== Serine/threonine-protein kinase Chk2 (Chek2) in Rattus norvegicus ==

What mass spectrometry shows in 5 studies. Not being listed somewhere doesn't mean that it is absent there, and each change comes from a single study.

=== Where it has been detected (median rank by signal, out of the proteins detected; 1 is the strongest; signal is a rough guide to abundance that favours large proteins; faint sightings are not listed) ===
PC12 cells | no. 1800 of 3900 (1 study)
heart primordium | no. 3500 of 7200 (1 study)
INS-1E cells | no. 5200 of 10000 (1 study)
cultured neuronal cells | no. 4200 of 6300 (1 study)
primitive heart tube | no. 4500 of 7100 (1 study)
NR8383 cells | no. 4200 of 6000 (1 study)

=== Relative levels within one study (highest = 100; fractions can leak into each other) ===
fractions of INS-1E cells: cytoplasm 100, whole 47, membranes 8, nucleus 8

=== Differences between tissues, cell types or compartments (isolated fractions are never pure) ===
Rattus norvegicus INS-1E cells | cytoplasm vs total lysate | 1.6× higher (n=3)
Rattus norvegicus INS-1E cells | membrane fraction vs total lysate | 6.7× lower (n=3)
Rattus norvegicus INS-1E cells | nucleus vs total lysate | 6.3× lower (n=3)